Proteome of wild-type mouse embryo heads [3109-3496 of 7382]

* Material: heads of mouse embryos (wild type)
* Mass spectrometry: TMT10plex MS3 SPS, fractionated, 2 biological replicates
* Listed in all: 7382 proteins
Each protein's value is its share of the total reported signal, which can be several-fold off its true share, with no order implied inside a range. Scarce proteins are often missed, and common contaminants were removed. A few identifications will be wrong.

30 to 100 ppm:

| Gene | Description |
| --- | --- |
| Abi1 | Abl interactor 1 |
| Abracl | Costars family protein ABRACL |
| Acbd6 | Acyl-CoA-binding domain-containing protein 6 |
| Acp6 | Lysophosphatidic acid phosphatase type 6 |
| Acsl1 | Long-chain-fatty-acid--CoA ligase 1 |
| Acss2 | Acetyl-coenzyme A synthetase, cytoplasmic |
| Adgrl2 | Adhesion G protein-coupled receptor L2 |
| Agt | Angiotensinogen |
| Aldh1l1 | Cytosolic 10-formyltetrahydrofolate dehydrogenase |
| Amph | Amphiphysin |
| Ankrd11 | Ankyrin repeat domain-containing protein 11 |
| Anp32b | Acidic leucine-rich nuclear phosphoprotein 32 family member B |
| Anxa7 | Annexin A7 |
| Apoh | Beta-2-glycoprotein 1 |
| Arfgap3 | ADP-ribosylation factor GTPase-activating protein 3 |
| Arhgap23 | Rho GTPase-activating protein 23 |
| Arl8a | ADP-ribosylation factor-like protein 8A |
| Arpc1b | Actin-related protein 2/3 complex subunit 1B |
| Arxes2 | Adipocyte-related X-chromosome expressed sequence 2 |
| Asf1a | Histone chaperone ASF1A |
| Atad2 | ATPase family AAA domain-containing protein 2 |
| Ate1 | Arginyl-tRNA--protein transferase 1 |
| Atg12 | Ubiquitin-like protein ATG12 |
| Atg2b | Autophagy-related protein 2 homolog B |
| Atl1 | Atlastin-1 |
| Atp11c | Phospholipid-transporting ATPase 11C |
| Atp2b4 | Plasma membrane calcium-transporting ATPase 4 |
| Atp2c1 | Calcium-transporting ATPase type 2C member 1 |
| Avl9 | Late secretory pathway protein AVL9 homolog |
| B3glct | Beta-1,3-glucosyltransferase |
| Baiap2 | BAR/IMD domain-containing adapter protein 2 |
| Bax | Apoptosis regulator BAX |
| Bcam | Basal cell adhesion molecule |
| Bcl7a | B-cell CLL/lymphoma 7 protein family member A |
| Bgn | Biglycan |
| Blvrb | Flavin reductase (NADPH) |
| Bnip1 | Vesicle transport protein SEC20 |
| Cbl | E3 ubiquitin-protein ligase CBL |
| Cblb | E3 ubiquitin-protein ligase CBL-B |
| Ccdc12 | Coiled-coil domain-containing protein 12 |
| Ccdc86 | Coiled-coil domain-containing protein 86 |
| Ccnd1 | G1/S-specific cyclin-D1 |
| Ccnl2 | Cyclin-L2 |
| Ccnt1 | Cyclin-T1 |
| Cd2bp2 | CD2 antigen cytoplasmic tail-binding protein 2 |
| Cd47 | Leukocyte surface antigen CD47 |
| Cdc123 | Translation initiation factor eIF2 assembly protein |
| Cdc27 | Cell division cycle protein 27 homolog |
| Cdk5rap3 | CDK5 regulatory subunit-associated protein 3 |
| Cdk9 | Cyclin-dependent kinase 9 |
| Cdkn1b | Cyclin-dependent kinase inhibitor 1B |
| Cend1 | Cell cycle exit and neuronal differentiation protein 1 |
| Cep41 | Centrosomal protein of 41 kDa |
| Cggbp1 | CGG triplet repeat-binding protein 1 |
| Chmp1a | Charged multivesicular body protein 1a |
| Chtop | Chromatin target of PRMT1 protein |
| Ckap2 | Cytoskeleton-associated protein 2 |
| Clic6 | Chloride intracellular channel protein 6 |
| Cnot6 | CCR4-NOT transcription complex subunit 6 |
| Cnpy2 | Protein canopy homolog 2 |
| Cog1 | Conserved oligomeric Golgi complex subunit 1 |
| Cog2 | Conserved oligomeric Golgi complex subunit 2 |
| Coil | Coilin |
| Col18a1 | Collagen alpha-1(XVIII) chain |
| Col4a1 | Collagen alpha-1(IV) chain |
| Cox6c | Cytochrome c oxidase subunit 6C |
| Cplx2 | Complexin-2 |
| Cpsf7 | Cleavage and polyadenylation specificity factor subunit 7 |
| Crat | Carnitine O-acetyltransferase |
| Creld2 | Protein disulfide isomerase Creld2 |
| Crtap | Cartilage-associated protein |
| Crybb3 | Beta-crystallin B3 |
| Csnk1g3 | Casein kinase I isoform gamma-3 |
| Cstf2 | Cleavage stimulation factor subunit 2 |
| Ctsa | Lysosomal protective protein |
| Ctu2 | Cytoplasmic tRNA 2-thiolation protein 2 |
| Cwc15 | Spliceosome-associated protein CWC15 homolog |
| Cxxc1 | CXXC-type zinc finger protein 1 |
| Dach1 | Dachshund homolog 1 |
| Dapk1 | Death-associated protein kinase 1 |
| Dbr1 | Lariat debranching enzyme |
| Dcaf13 | DDB1- and CUL4-associated factor 13 |
| Ddi2 | Protein DDI1 homolog 2 |
| Ddx31 | ATP-dependent DNA helicase DDX31 |
| Ddx51 | ATP-dependent RNA helicase DDX51 |
| Ddx54 | ATP-dependent RNA helicase DDX54 |
| Dffa | DNA fragmentation factor subunit alpha |
| Dhrs7b | Dehydrogenase/reductase SDR family member 7B |
| Dimt1 | Dimethyladenosine transferase |
| Dna2 | DNA replication ATP-dependent helicase/nuclease DNA2 |
| Dnajc17 | DnaJ homolog subfamily C member 17 |
| Dnajc24 | DnaJ homolog subfamily C member 24 |
| Dock4 | Dedicator of cytokinesis protein 4 |
| Dpf2 | Zinc finger protein ubi-d4 |
| Dpm1 | Dolichol-phosphate mannosyltransferase subunit 1 |
| Dpp8 | Dipeptidyl peptidase 8 |
| Dpy19l1 | Protein C-mannosyl-transferase DPY19L1 |
| Dpy30 | Protein dpy-30 homolog |
| DSCC1 | Sister chromatid cohesion protein DCC1 |
| Dynll2 | Dynein light chain 2, cytoplasmic |
| Edem3 | ER degradation-enhancing alpha-mannosidase-like protein 3 |
| Ehd4 | EH domain-containing protein 4 |
| Eif2b2 | Translation initiation factor eIF2B subunit beta |
| Eif4ebp2 | Eukaryotic translation initiation factor 4E-binding protein 2 |
| Ephb3 | Ephrin type-B receptor 3 |
| Erbb2 | Receptor tyrosine-protein kinase erbB-2 |
| Exoc8 | Exocyst complex component 8 |
| Exosc9 | Exosome complex component RRP45 |
| Ext2 | Exostosin-2 |
| Fam114a1 | Protein Noxp20 |
| Fam136a | Protein FAM136A |
| Fam177a1 | Protein FAM177A1 |
| Far1 | Fatty acyl-CoA reductase 1 |
| Fbxl20 | F-box/LRR-repeat protein 20 |
| Fcsk | L-fucose kinase |
| Fech | Ferrochelatase, mitochondrial |
| Focad | Focadhesin |
| Fyttd1 | UAP56-interacting factor |
| Gab1 | GRB2-associated-binding protein 1 |
| Get4 | Golgi to ER traffic protein 4 homolog |
| Gid8 | Glucose-induced degradation protein 8 homolog |
| Gimap4 | GTPase IMAP family member 4 |
| Gins1 | DNA replication complex GINS protein PSF1 |
| Gmfb | Glia maturation factor beta |
| Gmppa | Mannose-1-phosphate guanylyltransferase regulatory subunit alpha |
| Golph3 | Golgi phosphoprotein 3 |
| Gpm6b | Neuronal membrane glycoprotein M6-b |
| Gprasp2 | G-protein coupled receptor-associated sorting protein 2 |
| Gstm2 | Glutathione S-transferase Mu 2 |
| Gsto1 | Glutathione S-transferase omega-1 |
| Gxylt1 | Glucoside xylosyltransferase 1 |
| H2ax | Histone H2AX |
| Hdgfl3 | Hepatoma-derived growth factor-related protein 3 |
| Hira | Protein HIRA |
| Hmg20a | High mobility group protein 20A |
| Hsdl1 | Inactive hydroxysteroid dehydrogenase-like protein 1 |
| Ift22 | Intraflagellar transport protein 22 homolog |
| Ift52 | Intraflagellar transport protein 52 homolog |
| Igbp1 | Immunoglobulin-binding protein 1 |
| Igfbp2 | Insulin-like growth factor-binding protein 2 |
| Incenp | Inner centromere protein |
| Ipo13 | Importin-13 |
| Iscu | Iron-sulfur cluster assembly enzyme ISCU |
| Isoc2a | Isochorismatase domain-containing protein 2A |
| Kat7 | Histone acetyltransferase KAT7 |
| Kat8 | Histone acetyltransferase KAT8 |
| Kif1c | Kinesin-like protein KIF1C |
| Kifbp | KIF-binding protein |
| Kmt2b | Histone-lysine N-methyltransferase 2B |
| Kpna6 | Importin subunit alpha-7 |
| Krr1 | KRR1 small subunit processome component homolog |
| Lactb2 | Endoribonuclease LACTB2 |
| Lamp1 | Lysosome-associated membrane glycoprotein 1 |
| Lars2 | Probable leucine--tRNA ligase, mitochondrial |
| Ldlr | Low-density lipoprotein receptor |
| Leng8 | Leukocyte receptor cluster member 8 homolog |
| Lman2l | VIP36-like protein |
| Lpcat1 | Lysophosphatidylcholine acyltransferase 1 |
| Lpgat1 | Acyl-CoA:lysophosphatidylglycerol acyltransferase 1 |
| Lrrc8a | Volume-regulated anion channel subunit LRRC8A |
| Lrrfip2 | Leucine-rich repeat flightless-interacting protein 2 |
| Lsm2 | U6 snRNA-associated Sm-like protein LSm2 |
| Lsm7 | U6 snRNA-associated Sm-like protein LSm7 |
| Lxn | Latexin |
| Maob | Amine oxidase [flavin-containing] B |
| Mapk9 | Mitogen-activated protein kinase 9 |
| Mdp1 | Magnesium-dependent phosphatase 1 |
| Med16 | Mediator of RNA polymerase II transcription subunit 16 |
| Med18 | Mediator of RNA polymerase II transcription subunit 18 |
| Med28 | Mediator of RNA polymerase II transcription subunit 28 |
| Med6 | Mediator of RNA polymerase II transcription subunit 6 |
| Melk | Maternal embryonic leucine zipper kinase |
| Men1 | Menin |
| Mest | Mesoderm-specific transcript protein |
| Mettl16 | RNA N(6)-adenosine-methyltransferase METTL16 |
| Mettl26 | Methyltransferase-like 26 |
| Micu1 | Calcium uptake protein 1, mitochondrial |
| Mier1 | Mesoderm induction early response protein 1 |
| Mix23 | Protein MIX23 |
| Mmp14 | Matrix metalloproteinase-14 |
| Mospd2 | Motile sperm domain-containing protein 2 |
| Mpc2 | Mitochondrial pyruvate carrier 2 |
| Mphosph8 | M-phase phosphoprotein 8 |
| Mrpl3 | Large ribosomal subunit protein uL3m |
| Mrpl39 | Large ribosomal subunit protein mL39 |
| Mrpl44 | Large ribosomal subunit protein mL44 |
| Mrps11 | Small ribosomal subunit protein uS11m |
| Mrps15 | Small ribosomal subunit protein uS15m |
| Mrps25 | Small ribosomal subunit protein mS25 |
| Msantd2 | Myb/SANT-like DNA-binding domain-containing protein 2 |
| Mtif2 | Translation initiation factor IF-2, mitochondrial |
| Mtmr2 | Phosphatidylinositol-3,5-bisphosphate 3-phosphatase MTMR2 |
| Mtmr3 | Phosphatidylinositol-3,5-bisphosphate 3-phosphatase MTMR3 |
| Mtmr9 | Myotubularin-related protein 9 |
| Myo1e | Unconventional myosin-Ie |
| Naa40 | N-alpha-acetyltransferase 40 |
| Narf | Nuclear prelamin A recognition factor |
| Naxe | NAD(P)H-hydrate epimerase |
| Ncbp2 | Nuclear cap-binding protein subunit 2 |
| Ncoa1 | Nuclear receptor coactivator 1 |
| Ndc1 | Nucleoporin NDC1 |
| Ndn | Necdin |
| Ndufa13 | NADH dehydrogenase [ubiquinone] 1 alpha subcomplex subunit 13 |
| Ndufa5 | NADH dehydrogenase [ubiquinone] 1 alpha subcomplex subunit 5 |
| Ndufb8 | NADH dehydrogenase [ubiquinone] 1 beta subcomplex subunit 8, mitochondrial |
| Ndufc2 | NADH dehydrogenase [ubiquinone] 1 subunit C2 |
| Ndufs3 | NADH dehydrogenase [ubiquinone] iron-sulfur protein 3, mitochondrial |
| Necap1 | Adaptin ear-binding coat-associated protein 1 |
| Necap2 | Adaptin ear-binding coat-associated protein 2 |
| Nelfe | Negative elongation factor E |
| Ngly1 | Peptide-N(4)-(N-acetyl-beta-glucosaminyl)asparagine amidase |
| Nhlrc2 | NHL repeat-containing protein 2 |
| Nifk | MKI67 FHA domain-interacting nucleolar phosphoprotein |
| Nkrf | NF-kappa-B-repressing factor |
| Nktr | NK-tumor recognition protein |
| Nle1 | Notchless protein homolog 1 |
| Nmt2 | Glycylpeptide N-tetradecanoyltransferase 2 |
| Notch2 | Neurogenic locus notch homolog protein 2 |
| Npepl1 | Probable aminopeptidase NPEPL1 |
| Nrp1 | Neuropilin-1 |
| Ntan1 | Protein N-terminal asparagine amidohydrolase |
| Ophn1 | Oligophrenin-1 |
| Orc1 | Origin recognition complex subunit 1 |
| P10404 | MLV-related proviral Env polyprotein |
| Palm3 | Paralemmin-3 |
| Pde2a | cGMP-dependent 3',5'-cyclic phosphodiesterase |
| Pde4dip | Myomegalin |
| Pdhx | Pyruvate dehydrogenase protein X component, mitochondrial |
| Pdk3 | [Pyruvate dehydrogenase (acetyl-transferring)] kinase isozyme 3, mitochondrial |
| Pdlim7 | PDZ and LIM domain protein 7 |
| Pdpr | Pyruvate dehydrogenase phosphatase regulatory subunit, mitochondrial |
| Peg3 | Paternally-expressed gene 3 protein |
| Pgam5 | Serine/threonine-protein phosphatase PGAM5, mitochondrial |
| Phpt1 | 14 kDa phosphohistidine phosphatase |
| Plbd2 | Putative phospholipase B-like 2 |
| Plk1 | Serine/threonine-protein kinase PLK1 |
| Pls1 | Plastin-1 |
| Plxna3 | Plexin-A3 |
| Pml | Protein PML |
| Pnpla8 | Calcium-independent phospholipase A2-gamma |
| Pola2 | DNA polymerase alpha subunit B |
| Pold3 | DNA polymerase delta subunit 3 |
| Polr2f | DNA-directed RNA polymerases I, II, and III subunit RPABC2 |
| Pou3f3 | POU domain, class 3, transcription factor 3 |
| Ppig | Peptidyl-prolyl cis-trans isomerase G |
| Ppil3 | Peptidyl-prolyl cis-trans isomerase-like 3 |
| Ppm1f | Protein phosphatase 1F |
| Ppp1cb | Serine/threonine-protein phosphatase PP1-beta catalytic subunit |
| Ppp1r18 | Phostensin |
| Pqbp1 | Polyglutamine-binding protein 1 |
| Praf2 | PRA1 family protein 2 |
| Prc1 | Protein regulator of cytokinesis 1 |
| Prcp | Lysosomal Pro-X carboxypeptidase |
| Prkaca | cAMP-dependent protein kinase catalytic subunit alpha |
| Prkag1 | 5'-AMP-activated protein kinase subunit gamma-1 |
| Prmt9 | Protein arginine N-methyltransferase 9 |
| Prpsap2 | Phosphoribosyl pyrophosphate synthase-associated protein 2 |
| Psmb6 | Proteasome subunit beta type-6 |
| Ptdss2 | Phosphatidylserine synthase 2 |
| Ptgis | Prostacyclin synthase |
| Ptpn13 | Tyrosine-protein phosphatase non-receptor type 13 |
| Ptx3 | Pentraxin-related protein PTX3 |
| Pus1 | Pseudouridylate synthase 1 homolog |
| Q6PIU9 | Uncharacterized protein FLJ45252 homolog |
| Q8C3W1 | Uncharacterized protein C1orf198 homolog |
| Qsox1 | Sulfhydryl oxidase 1 |
| R3hcc1 | R3H and coiled-coil domain-containing protein 1 |
| Rab5a | Ras-related protein Rab-5A |
| Rab9a | Ras-related protein Rab-9A |
| Racgap1 | Rac GTPase-activating protein 1 |
| Ralb | Ras-related protein Ral-B |
| Rassf2 | Ras association domain-containing protein 2 |
| Rbbp9 | Serine hydrolase RBBP9 |
| Rbm15b | Putative RNA-binding protein 15B |
| Rfk | Riboflavin kinase |
| Rgs3 | Regulator of G-protein signaling 3 |
| Rhog | Rho-related GTP-binding protein RhoG |
| Rhot1 | Mitochondrial Rho GTPase 1 |
| Rida | 2-iminobutanoate/2-iminopropanoate deaminase |
| Ripk1 | Receptor-interacting serine/threonine-protein kinase 1 |
| Ripk3 | Receptor-interacting serine/threonine-protein kinase 3 |
| Rnf2 | E3 ubiquitin-protein ligase RING2 |
| Rnps1 | RNA-binding protein with serine-rich domain 1 |
| Rpa2 | Replication protein A 32 kDa subunit |
| Rpe | Ribulose-phosphate 3-epimerase |
| Rpf2 | Ribosome production factor 2 homolog |
| Rpl36 | Large ribosomal subunit protein eL36 |
| Rps26 | Small ribosomal subunit protein eS26 |
| Rras2 | Ras-related protein R-Ras2 |
| Rxrb | Retinoic acid receptor RXR-beta |
| Sbf2 | Myotubularin-related protein 13 |
| Scai | Protein SCAI |
| Sccpdh | Saccharopine dehydrogenase-like oxidoreductase |
| Selenbp1 | Methanethiol oxidase |
| Senp6 | Sentrin-specific protease 6 |
| Serpinc1 | Antithrombin-III |
| Sgcd | Delta-sarcoglycan |
| Sh3bgrl3 | SH3 domain-binding glutamic acid-rich-like protein 3 |
| Sh3gl2 | Endophilin-A1 |
| Shprh | E3 ubiquitin-protein ligase SHPRH |
| Sil1 | Nucleotide exchange factor SIL1 |
| Sirt2 | NAD-dependent protein deacetylase sirtuin-2 |
| Sirt6 | NAD-dependent protein deacylase sirtuin-6 |
| Slain2 | SLAIN motif-containing protein 2 |
| Slbp | Histone RNA hairpin-binding protein |
| Slc1a3 | Excitatory amino acid transporter 1 |
| Slc25a51 | Mitochondrial nicotinamide adenine dinucleotide transporter SLC25A51 |
| Slc39a7 | Zinc transporter SLC39A7 |
| Slx9 | Ribosome biogenesis protein SLX9 homolog |
| Smarcal1 | SWI/SNF-related matrix-associated actin-dependent regulator of chromatin subfamily A-like protein 1 |
| Smg5 | Nonsense-mediated mRNA decay factor SMG5 |
| Sort1 | Sortilin |
| Spcs1 | Signal peptidase complex subunit 1 |
| Spg7 | Mitochondrial inner membrane m-AAA protease component paraplegin |
| Srl | Sarcalumenin |
| Stat3 | Signal transducer and activator of transcription 3 |
| Stk4 | Serine/threonine-protein kinase 4 |
| Stx5 | Syntaxin-5 |
| Stx8 | Syntaxin-8 |
| Stxbp4 | Syntaxin-binding protein 4 |
| Surf6 | Surfeit locus protein 6 |
| Swi5 | DNA repair protein SWI5 homolog |
| Tab1 | TGF-beta-activated kinase 1 and MAP3K7-binding protein 1 |
| Tacc3 | Transforming acidic coiled-coil-containing protein 3 |
| Taco1 | Translational activator of cytochrome c oxidase 1 |
| Taf6 | Transcription initiation factor TFIID subunit 6 |
| Tarbp2 | RISC-loading complex subunit TARBP2 |
| Tars3 | Threonine--tRNA ligase 2, cytoplasmic |
| Tbc1d17 | TBC1 domain family member 17 |
| Tbc1d24 | TBC1 domain family member 24 |
| Tbcc | Tubulin-specific chaperone C |
| Tdp1 | Tyrosyl-DNA phosphodiesterase 1 |
| Thoc6 | THO complex subunit 6 homolog |
| Tle3 | Transducin-like enhancer protein 3 |
| Tlk1 | Serine/threonine-protein kinase tousled-like 1 |
| Tma16 | Translation machinery-associated protein 16 |
| Tmcc1 | Transmembrane and coiled-coil domains protein 1 |
| Tmed4 | Transmembrane emp24 domain-containing protein 4 |
| Tmem87a | Transmembrane protein 87A |
| Tnfaip8 | Tumor necrosis factor alpha-induced protein 8 |
| Tnnc1 | Troponin C, slow skeletal and cardiac muscles |
| Tollip | Toll-interacting protein |
| Tom1l2 | TOM1-like protein 2 |
| Tomm20 | Mitochondrial import receptor subunit TOM20 homolog |
| Tor1a | Torsin-1A |
| Tp53bp2 | Apoptosis-stimulating of p53 protein 2 |
| Trim26 | Tripartite motif-containing protein 26 |
| Trnau1ap | tRNA selenocysteine 1-associated protein 1 |
| Tsc22d1 | TSC22 domain family protein 1 |
| Tsr2 | Pre-rRNA-processing protein TSR2 homolog |
| Ttc28 | Tetratricopeptide repeat protein 28 |
| Tti1 | TELO2-interacting protein 1 homolog |
| Ttk | Dual specificity protein kinase TTK |
| Tuba1c | Tubulin alpha-1C chain |
| Tubb2a | Tubulin beta-2A chain |
| Tyms | Thymidylate synthase |
| Ubac1 | Ubiquitin-associated domain-containing protein 1 |
| Ubap1 | Ubiquitin-associated protein 1 |
| Ube2c | Ubiquitin-conjugating enzyme E2 C |
| Ube2f | NEDD8-conjugating enzyme UBE2F |
| Ube2h | Ubiquitin-conjugating enzyme E2 H |
| Ubl5 | Ubiquitin-like protein 5 |
| Ubl7 | Ubiquitin-like protein 7 |
| Uhrf2 | E3 ubiquitin-protein ligase UHRF2 |
| Usp28 | Ubiquitin carboxyl-terminal hydrolase 28 |
| Utp11 | Probable U3 small nucleolar RNA-associated protein 11 |
| Vangl2 | Vang-like protein 2 |
| Vav3 | Guanine nucleotide exchange factor VAV3 |
| Vps51 | Vacuolar protein sorting-associated protein 51 homolog |
| Vsnl1 | Visinin-like protein 1 |
| Wars2 | Tryptophan--tRNA ligase, mitochondrial |
| Washc1 | WASH complex subunit 1 |
| Wasl | Actin nucleation-promoting factor WASL |
| Wdfy1 | WD repeat and FYVE domain-containing protein 1 |
| Wdr75 | WD repeat-containing protein 75 |
| Wdr91 | WD repeat-containing protein 91 |
| Wrnip1 | ATPase WRNIP1 |
| Xpnpep3 | Xaa-Pro aminopeptidase 3 |
| Xxylt1 | Xyloside xylosyltransferase 1 |
| Yap1 | Transcriptional coactivator YAP1 |
| Yeats4 | YEATS domain-containing protein 4 |
| Zfyve26 | Zinc finger FYVE domain-containing protein 26 |
| Znf516 | Zinc finger protein 516 |
| Znf622 | Cytoplasmic 60S subunit biogenesis factor ZNF622 |
| Znf830 | Zinc finger protein 830 |
| Zng1 | Zinc-regulated GTPase metalloprotein activator 1 |
| Zwilch | Protein zwilch homolog |
| Zwint | Outer kinetochore KNL1 complex subunit ZWINT |